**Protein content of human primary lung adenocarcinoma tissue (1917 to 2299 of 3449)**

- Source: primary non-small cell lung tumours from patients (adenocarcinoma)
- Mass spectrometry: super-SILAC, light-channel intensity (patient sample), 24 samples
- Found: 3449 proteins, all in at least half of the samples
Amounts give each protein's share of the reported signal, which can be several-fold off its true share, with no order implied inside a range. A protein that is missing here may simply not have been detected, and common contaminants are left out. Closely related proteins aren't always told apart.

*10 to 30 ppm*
ABCA13 (ATP-binding cassette sub-family A member 13); ABCF2 (ATP-binding cassette sub-family F member 2); ABHD12 (Lysophosphatidylserine lipase ABHD12); ABR (Active breakpoint cluster region-related protein); ACADS (Short-chain specific acyl-CoA dehydrogenase, mitochondrial); ACOX1 (Peroxisomal acyl-coenzyme A oxidase 1); ACP1 (Low molecular weight phosphotyrosine protein phosphatase); ACSF2 (Medium-chain acyl-CoA ligase ACSF2, mitochondrial); ACSF3 (Malonate--CoA ligase ACSF3, mitochondrial); ACTR1B (Beta-centractin); ADAM10 (Disintegrin and metalloproteinase domain-containing protein 10); ADAMTS4 (A disintegrin and metalloproteinase with thrombospondin motifs 4); ADRM1 (Proteasomal ubiquitin receptor ADRM1); ADSS2 (Adenylosuccinate synthetase isozyme 2).
AFDN (Afadin); AHCYL1 (S-adenosylhomocysteine hydrolase-like protein 1); AIP (AH receptor-interacting protein); AK3 (GTP:AMP phosphotransferase AK3, mitochondrial); AK6 (Adenylate kinase isoenzyme 6); AKR1C2 (Aldo-keto reductase family 1 member C2); ANK3 (Ankyrin-3); ANO6 (Anoctamin-6); ANPEP (Aminopeptidase N); AP1S1 (AP-1 complex subunit sigma-1A); AP2S1 (AP-2 complex subunit sigma); AP3S1 (AP-3 complex subunit sigma-1); ARF5 (ADP-ribosylation factor 5); ARFGAP1 (ADP-ribosylation factor GTPase-activating protein 1).
ARFGEF2 (Brefeldin A-inhibited guanine nucleotide-exchange protein 2); ARHGAP17 (Rho GTPase-activating protein 17); ARMC1 (Armadillo repeat-containing protein 1); ARMC10 (Armadillo repeat-containing protein 10); ARMCX3 (Armadillo repeat-containing X-linked protein 3); ARMT1 (Damage-control phosphatase ARMT1); ASL (Argininosuccinate lyase); ASMTL (Probable bifunctional dTTP/UTP pyrophosphatase/methyltransferase protein); ATG3 (Ubiquitin-like-conjugating enzyme ATG3); ATG7 (Ubiquitin-like modifier-activating enzyme ATG7); ATL2 (Atlastin-2); ATP2B4 (Plasma membrane calcium-transporting ATPase 4); ATP6V0A1 (V-type proton ATPase 116 kDa subunit a 1); AUP1 (Lipid droplet-regulating VLDL assembly factor AUP1).
BCAM (Basal cell adhesion molecule); BCAS2 (Pre-mRNA-splicing factor SPF27); BCKDHB (2-oxoisovalerate dehydrogenase subunit beta, mitochondrial); BID (BH3-interacting domain death agonist); BLMH (Bleomycin hydrolase); BLVRB (Flavin reductase (NADPH)); BPNT1 (3'(2'),5'-bisphosphate nucleotidase 1); BTF3L4 (Transcription factor BTF3 homolog 4); BZW2 (eIF5-mimic protein 1); C1S (Complement C1s subcomponent); C5 (Complement C5); CA2 (Carbonic anhydrase 2); CAPNS2 (Calpain small subunit 2); CASP8 (Caspase-8).
CCDC22 (Coiled-coil domain-containing protein 22); CD109 (CD109 antigen); CD46 (Membrane cofactor protein); CDH11 (Cadherin-11); CDH13 (Cadherin-13); CDK5RAP3 (CDK5 regulatory subunit-associated protein 3); CEACAM5 (Cell adhesion molecule CEACAM5); CELF1 (CUGBP Elav-like family member 1); CES1 (Liver carboxylesterase 1); CFHR1 (Complement factor H-related protein 1); CHORDC1 (Cysteine and histidine-rich domain-containing protein 1); CHP1 (Calcineurin B homologous protein 1); CIAO1 (Probable cytosolic iron-sulfur protein assembly protein CIAO1); CIAO2B (Cytosolic iron-sulfur assembly component 2B).
CIAPIN1 (Anamorsin); CLASP1 (CLIP-associating protein 1); CLUH (Clustered mitochondria protein homolog); COASY (Bifunctional coenzyme A synthase); COL15A1 (Collagen alpha-1(XV) chain); COMMD3 (COMM domain-containing protein 3); COMMD8 (COMM domain-containing protein 8); CPD (Carboxypeptidase D); CPM (Carboxypeptidase M); CPSF2 (Cleavage and polyadenylation specificity factor subunit 2); CRK (Adapter molecule crk); CSTF2 (Cleavage stimulation factor subunit 2); CTNNBL1 (Beta-catenin-like protein 1); CUL1 (Cullin-1).
DCUN1D1 (DCN1-like protein 1); DDT/DDTL (D-dopachrome decarboxylase); DDX27 (Probable ATP-dependent RNA helicase DDX27); DDX39A (ATP-dependent RNA helicase DDX39A); DHCR24 (Delta(24)-sterol reductase); DHX29 (ATP-dependent RNA helicase DHX29); DIS3 (Exosome complex exonuclease RRP44); DNAJA3 (DnaJ homolog subfamily A member 3, mitochondrial); DNAJC7 (DnaJ homolog subfamily C member 7); DNPH1 (5-hydroxymethyl-dUMP N-hydrolase); DPY19L1 (Protein C-mannosyl-transferase DPY19L1); DST (Dystonin); DYNLL2 (Dynein light chain 2, cytoplasmic); DYNLT3 (Dynein light chain Tctex-type 3).
EBNA1BP2 (Probable rRNA-processing protein EBP2); ECI2 (Enoyl-CoA delta isomerase 2); EEF1A2 (Elongation factor 1-alpha 2); EIF1AX (Eukaryotic translation initiation factor 1A, X-chromosomal); EIF2B2 (Translation initiation factor eIF2B subunit beta); EIF2B3 (Translation initiation factor eIF2B subunit gamma); EIF2B4 (Translation initiation factor eIF2B subunit delta); EIF4E (Eukaryotic translation initiation factor 4E); EIPR1 (EARP and GARP complex-interacting protein 1); ELOB (Elongin-B); ELP1 (Elongator complex protein 1); EMC2 (ER membrane protein complex subunit 2); ENO2 (Gamma-enolase); EPB41 (Protein 4.1).
EPB41L2 (Band 4.1-like protein 2); EPN1 (Epsin-1); ERGIC2 (Endoplasmic reticulum-Golgi intermediate compartment protein 2); ERLIN1 (Erlin-1); ESRP1 (Epithelial splicing regulatory protein 1); EXOC1 (Exocyst complex component 1); EXOC2 (Exocyst complex component 2); EXOC4 (Exocyst complex component 4); FBP1 (Fructose-1,6-bisphosphatase 1); FCGR2A (Low affinity immunoglobulin gamma Fc region receptor II-a); FKBP15 (FK506-binding protein 15); FKBP1A (Peptidyl-prolyl cis-trans isomerase FKBP1A); FMNL1 (Formin-like protein 1); FNDC3A (Fibronectin type-III domain-containing protein 3A).
FNTA (Protein farnesyltransferase/geranylgeranyltransferase type-1 subunit alpha); FXR2 (RNA-binding protein FXR2); GALNT3 (Polypeptide N-acetylgalactosaminyltransferase 3); GAPVD1 (GTPase-activating protein and VPS9 domain-containing protein 1); GATC (Glutamyl-tRNA(Gln) amidotransferase subunit C, mitochondrial); GCLM (Glutamate--cysteine ligase regulatory subunit); GIGYF2 (GRB10-interacting GYF protein 2); GIMAP4 (GTPase IMAP family member 4); GK/GK3 (Glycerol kinase); GLO1 (Lactoylglutathione lyase); GNL1 (Guanine nucleotide-binding protein-like 1); GNS (N-acetylglucosamine-6-sulfatase); GOLGA2 (Golgin subfamily A member 2); GOLGA3 (Golgin subfamily A member 3).
GOLM1 (Golgi membrane protein 1); GPX4 (Phospholipid hydroperoxide glutathione peroxidase GPX4); GSK3B (Glycogen synthase kinase-3 beta); GSS (Glutathione synthetase); GSTT1 (Glutathione S-transferase theta-1); GTPBP4 (GTP-binding protein 4); GYS1 (Glycogen [starch] synthase, muscle); H3BN98 (40S ribosomal protein S15a); HEATR1 (HEAT repeat-containing protein 1); HGS (Hepatocyte growth factor-regulated tyrosine kinase substrate); HIBCH (3-hydroxyisobutyryl-CoA hydrolase, mitochondrial); HINT3 (Adenosine 5'-monophosphoramidase HINT3); HK2 (Hexokinase-2); HLA-DPA1 (HLA class II histocompatibility antigen, DP alpha 1 chain).
HLA-DPB1 (HLA class II histocompatibility antigen, DP beta 1 chain); HLA-DQA1 (HLA class II histocompatibility antigen, DQ alpha 1 chain); HMGN2/HMGN3 (Non-histone chromosomal protein HMG-17); HPCAL1/HPCA (Hippocalcin-like protein 1); HPRT1 (Hypoxanthine-guanine phosphoribosyltransferase); HSPE1-MOB4 (10 kDa heat shock protein, mitochondrial); IER3IP1 (Immediate early response 3-interacting protein 1); IGLV3-19 (Immunoglobulin lambda variable 3-19); IK (Protein Red); IKBIP (Inhibitor of nuclear factor kappa-B kinase-interacting protein); IRF2BP2 (Interferon regulatory factor 2-binding protein 2); ISG20 (Interferon-stimulated gene 20 kDa protein); ITGA1 (Integrin alpha-1); ITGA5 (Integrin alpha-5).
ITGA6 (Integrin alpha-6); ITPA (Inosine triphosphate pyrophosphatase); IVD (Isovaleryl-CoA dehydrogenase, mitochondrial); KGD4 (Alpha-ketoglutarate dehydrogenase component 4); KNG1 (Kininogen-1); LACTB (Serine beta-lactamase-like protein LACTB, mitochondrial); LAMA3 (Laminin subunit alpha-3); LAMC2 (Laminin subunit gamma-2); LCN2 (Neutrophil gelatinase-associated lipocalin); LMCD1 (LIM and cysteine-rich domains protein 1); LNPEP (Leucyl-cystinyl aminopeptidase); LPIN1 (Phosphatidate phosphatase LPIN1); LSM3 (U6 snRNA-associated Sm-like protein LSm3); LSM8 (U6 snRNA-associated Sm-like protein LSm8).
LUC7L3 (Luc7-like protein 3); LYPLA1 (Acyl-protein thioesterase 1); MACROD1 (ADP-ribose glycohydrolase MACROD1); MACROH2A2 (Core histone macro-H2A.2); MAP9 (Microtubule-associated protein 9); MAPK3 (Mitogen-activated protein kinase 3); MAT2A (S-adenosylmethionine synthase isoform type-2); MAT2B (Methionine adenosyltransferase 2 subunit beta); MBNL1 (Muscleblind-like protein 1); MCCC1 (Methylcrotonoyl-CoA carboxylase subunit alpha, mitochondrial); MFSD10 (Major facilitator superfamily domain-containing protein 10); MIA3 (Transport and Golgi organization protein 1 homolog); MICOS13 (MICOS complex subunit MIC13); MMGT1 (ER membrane protein complex subunit 5).
MMUT (Methylmalonyl-CoA mutase, mitochondrial); MOV10 (Helicase MOV-10); MPI (Mannose-6-phosphate isomerase); MRC1 (Macrophage mannose receptor 1); MRPL1 (Large ribosomal subunit protein uL1m); MRPL11 (Large ribosomal subunit protein uL11m); MRPL13 (Large ribosomal subunit protein uL13m); MRPL2 (Large ribosomal subunit protein uL2m); MRPL38 (Large ribosomal subunit protein mL38); MRPL39 (Large ribosomal subunit protein mL39); MRPL44 (Large ribosomal subunit protein mL44); MRPL45 (Large ribosomal subunit protein mL45); MRPL49 (Large ribosomal subunit protein mL49); MRPL50 (Large ribosomal subunit protein mL50).
MRPS7 (Small ribosomal subunit protein uS7m); MSH6 (DNA mismatch repair protein Msh6); MTHFD1L (Monofunctional C1-tetrahydrofolate synthase, mitochondrial); MTHFD2 (Bifunctional methylenetetrahydrofolate dehydrogenase/cyclohydrolase, mitochondrial); MYCBP (c-Myc-binding protein); NAA50 (N-alpha-acetyltransferase 50); NCAPD2 (Condensin complex subunit 1); NCOA5 (Nuclear receptor coactivator 5); NDUFA12 (NADH dehydrogenase [ubiquinone] 1 alpha subcomplex subunit 12); NDUFAF2 (NADH dehydrogenase [ubiquinone] 1 alpha subcomplex assembly factor 2); NDUFS5 (NADH dehydrogenase [ubiquinone] iron-sulfur protein 5); NDUFS6 (NADH dehydrogenase [ubiquinone] iron-sulfur protein 6, mitochondrial); NEDD8 (Ubiquitin-like protein NEDD8); NEMF (Ribosome quality control complex subunit NEMF).
NFKB2 (Nuclear factor NF-kappa-B p100 subunit); NHLRC2 (NHL repeat-containing protein 2); NIF3L1 (NIF3-like protein 1); NME1 (Nucleoside diphosphate kinase A); NOL6 (Nucleolar protein 6); NPC1 (NPC intracellular cholesterol transporter 1); NRCAM (Neuronal cell adhesion molecule); NT5C (5'(3')-deoxyribonucleotidase, cytosolic type); NTPCR (Cancer-related nucleoside-triphosphatase); NUCB1 (Nucleobindin-1); NUCB2 (Nucleobindin-2); NUDCD1 (NudC domain-containing protein 1); NUDT5 (ADP-sugar pyrophosphatase); NUFIP2 (FMR1-interacting protein NUFIP2).
NUP205 (Nuclear pore complex protein Nup205); NUP35 (Nucleoporin NUP35); NUP54 (Nucleoporin p54); NUP85 (Nuclear pore complex protein Nup85); OGA (Protein O-GlcNAcase); OSBPL8 (Oxysterol-binding protein-related protein 8); PAFAH1B3 (Platelet-activating factor acetylhydrolase IB subunit alpha1); PAIP1 (Polyadenylate-binding protein-interacting protein 1); PALM2AKAP2 (PALM2-AKAP2 fusion protein); PARP14 (Protein mono-ADP-ribosyltransferase PARP14); PARP9 (Protein mono-ADP-ribosyltransferase PARP9); PAXX (Protein PAXX); PCCB (Propionyl-CoA carboxylase beta chain, mitochondrial); PEF1 (Peflin).
PELP1 (Proline-, glutamic acid- and leucine-rich protein 1); PES1 (Pescadillo homolog); PFDN2 (Prefoldin subunit 2); PFN2 (Profilin-2); PIN1 (Peptidyl-prolyl cis-trans isomerase NIMA-interacting 1); PITPNB (Phosphatidylinositol transfer protein beta isoform); PITRM1 (Presequence protease, mitochondrial); PLAUR (Urokinase plasminogen activator surface receptor); PLSCR1 (Phospholipid scramblase 1); PMPCA (Mitochondrial-processing peptidase subunit alpha); POGLUT3 (Protein O-glucosyltransferase 3); POLDIP2 (Polymerase delta-interacting protein 2); POLR1C (DNA-directed RNA polymerases I and III subunit RPAC1); POLR2C (DNA-directed RNA polymerase II subunit RPB3).
POLR2E (DNA-directed RNA polymerases I, II, and III subunit RPABC1); PPCS (Phosphopantothenate--cysteine ligase); PPIL1 (Peptidyl-prolyl cis-trans isomerase-like 1); PPM1F (Protein phosphatase 1F); PPP1R18 (Phostensin); PPP2R5D (Serine/threonine-protein phosphatase 2A 56 kDa regulatory subunit delta isoform); PPP3CA (Protein phosphatase 3 catalytic subunit alpha); PPP6R1 (Serine/threonine-protein phosphatase 6 regulatory subunit 1); PPP6R3 (Serine/threonine-protein phosphatase 6 regulatory subunit 3); PRKAG1 (5'-AMP-activated protein kinase subunit gamma-1); PRKCA (Protein kinase C alpha type); PRODH (Proline dehydrogenase 1, mitochondrial); PRPS2 (Ribose-phosphate pyrophosphokinase 2); PRPSAP1 (Phosphoribosyl pyrophosphate synthase-associated protein 1).
PRPSAP2 (Phosphoribosyl pyrophosphate synthase-associated protein 2); PSMD9 (26S proteasome non-ATPase regulatory subunit 9); PTCD3 (Small ribosomal subunit protein mS39); PTGFRN (Prostaglandin F2 receptor negative regulator); PTK2 (Focal adhesion kinase 1); PTRHD1 (Putative peptidyl-tRNA hydrolase PTRHD1); PYCR3 (Pyrroline-5-carboxylate reductase 3); RAB13 (Ras-related protein Rab-13); RAB34 (Ras-related protein Rab-34); RAB35 (Ras-related protein Rab-35); RAB3GAP2 (Rab3 GTPase-activating protein non-catalytic subunit); RAB5A (Ras-related protein Rab-5A); RAD21 (Double-strand-break repair protein rad21 homolog); RAP1GDS1 (Rap1 GTPase-GDP dissociation stimulator 1).
RAPH1 (Ras-associated and pleckstrin homology domains-containing protein 1); RBM12 (RNA-binding protein 12); RBM15 (RNA-binding protein 15); RCN2 (Reticulocalbin-2); RFTN1 (Raftlin); RPL36A (Large ribosomal subunit protein eL42); RPS27L (Ribosomal protein eS27-like); RPS6KA1 (Ribosomal protein S6 kinase alpha-1); RRS1 (Ribosome biogenesis regulatory protein homolog); RTCA (RNA 3'-terminal phosphate cyclase); SAR1B (Small COPII coat GTPase SAR1B); SART1 (U4/U6.U5 tri-snRNP-associated protein 1); SEC24B (Protein transport protein Sec24B); SEPTIN8 (Septin-8).
SERPINE2 (Glia-derived nexin); SGTA (Small glutamine-rich tetratricopeptide repeat-containing protein alpha); SH3GL1 (Endophilin-A2); SHC1 (SHC-transforming protein 1); SLC25A22 (Mitochondrial glutamate carrier 1); SLC2A3/SLC2A14 (Solute carrier family 2, facilitated glucose transporter member 3); SLC30A7 (Zinc transporter 7); SMAD2/SMAD3 (Mothers against decapentaplegic homolog 2); SMARCB1 (SWI/SNF-related matrix-associated actin-dependent regulator of chromatin subfamily B member 1); SMCHD1 (Structural maintenance of chromosomes flexible hinge domain-containing protein 1); SNTB2 (Beta-2-syntrophin); SNX18 (Sorting nexin-18); SOAT1 (Sterol O-acyltransferase 1); SP100 (Nuclear autoantigen Sp-100).
SPATS2L (SPATS2-like protein); SRRM1 (Serine/arginine repetitive matrix protein 1); STAM (Signal transducing adapter molecule 1); STAT6 (Signal transducer and activator of transcription 6); STK26 (Serine/threonine-protein kinase 26); STK4 (Serine/threonine-protein kinase 4); STMN1 (Stathmin); STX4 (Syntaxin-4); STXBP3 (Syntaxin-binding protein 3); SULT1A1/SULT1A2 (Sulfotransferase 1A1); SULT1A4/SULT1A3 (Sulfotransferase 1A4); SUMO1 (Small ubiquitin-related modifier 1); SUPT5H (Transcription elongation factor SPT5); SYK (Tyrosine-protein kinase SYK).
TBCA (Tubulin-specific chaperone A); TBCD (Tubulin-specific chaperone D); TBCE (Tubulin-specific chaperone E); TBK1 (Serine/threonine-protein kinase TBK1); TBRG4 (FAST kinase domain-containing protein 4); TBXAS1 (Thromboxane-A synthase); TCEA1 (Transcription elongation factor A protein 1); TCIRG1 (V-type proton ATPase 116 kDa subunit a 3); TCOF1 (Treacle protein); TGFB1I1 (Transforming growth factor beta-1-induced transcript 1 protein); THEM6 (Protein THEM6); THOC6 (THO complex subunit 6); TIMM8A (Mitochondrial import inner membrane translocase subunit Tim8 A); TINAGL1 (Tubulointerstitial nephritis antigen-like).
TJP2 (Tight junction protein 2); TMED5 (Transmembrane emp24 domain-containing protein 5); TMEM87A (Transmembrane protein 87A); TNFAIP2 (Tumor necrosis factor alpha-induced protein 2); TNFAIP8 (Tumor necrosis factor alpha-induced protein 8); TNPO3 (Transportin-3); TOLLIP (Toll-interacting protein); TOP2A (DNA topoisomerase 2-alpha); TOP2B (DNA topoisomerase 2-beta); TRADD (Tumor necrosis factor receptor type 1-associated DEATH domain protein); TRMT112 (Multifunctional methyltransferase subunit TRM112-like protein); TSR1 (Pre-rRNA-processing protein TSR1 homolog); TTR (Transthyretin); UBA5 (Ubiquitin-like modifier-activating enzyme 5).
UBE2O ((E3-independent) E2 ubiquitin-conjugating enzyme); UBE2Z (Ubiquitin-conjugating enzyme E2 Z); UBQLN2 (Ubiquilin-2); UFM1 (Ubiquitin-fold modifier 1); UNC45A (Protein unc-45 homolog A); UQCRQ (Cytochrome b-c1 complex subunit 8); UROD (Uroporphyrinogen decarboxylase); USP15 (Ubiquitin carboxyl-terminal hydrolase 15); VPS29 (Vacuolar protein sorting-associated protein 29); VPS4A (Vacuolar protein sorting-associated protein 4A); VTA1 (Vacuolar protein sorting-associated protein VTA1 homolog); WBP11 (WW domain-binding protein 11); WDR12 (Ribosome biogenesis protein WDR12); WDR36 (WD repeat-containing protein 36).
WDR82 (WD repeat-containing protein 82); XPO5 (Exportin-5); XPOT (Exportin-T); YKT6 (Synaptobrevin homolog YKT6); ZC3H15 (Zinc finger CCCH domain-containing protein 15).